# Feruloyl CoA ortho-hydroxylase 1 (F6'H1), Arabidopsis thaliana

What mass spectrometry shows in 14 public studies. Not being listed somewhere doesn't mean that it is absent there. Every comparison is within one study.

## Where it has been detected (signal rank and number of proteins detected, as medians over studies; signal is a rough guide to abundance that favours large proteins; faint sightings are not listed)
• root [no. 2500 of 6600 (5 studies, 390 to 4200)]
• seedling [no. 3100 of 6100 (3 studies, 2600 to 3300)]

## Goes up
• ciaf1-1 mutant vs wild type Col-0 [leaves of mature rosette of Arabidopsis thaliana]: 3.4x (n=2)
• pNHP2 line vs wild type [leaves of 28-day-old Arabidopsis thaliana plants]: quantified only in pNHP2 (n=3)
• proUBQ10::sfGFP-MfnG (OMY-producing) vs wild type [roots of 14-day-old Arabidopsis thaliana seedlings grown on MS Gelzan plates]: 2.2x (n=3)
• 150 mM NaCl for 2 days vs untreated, in Col-0 [seedlings of Arabidopsis thaliana Col-0]: 2.3x (n=3)
• lon1-1 mutant vs wild type Col-0 [8-day-old dark-grown seedlings of Arabidopsis thaliana]: 2.3x (n=3)
• nitrogen starvation vs control with nitrogen [Arabidopsis thaliana Col-0 plants]: 110x (n=4)
• nitrogen starvation vs control with nitrogen, in atg7 knockout [Arabidopsis thaliana plants]: 72x (n=4)

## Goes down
• G. diazotrophicus PAL5 volatiles (21 days) vs no volatiles [roots of Arabidopsis thaliana seedlings]: 2.3x (n=3)
• 10 mM KNO3 vs 1 mM KNO3, in nlp7 mutant [roots of 11-day-old Arabidopsis thaliana seedlings]: 2.6x (n=4)
• 10 mM KNO3 vs 1 mM KNO3, in anac mutant [roots of 11-day-old Arabidopsis thaliana seedlings]: 2.4x (n=3)
• carbon starvation vs control with carbon [Arabidopsis thaliana Col-0 plants]: 2.2x (n=4)
• carbon starvation vs control with carbon, in atg7 knockout [Arabidopsis thaliana plants]: quantified only in atg7 control (n=4)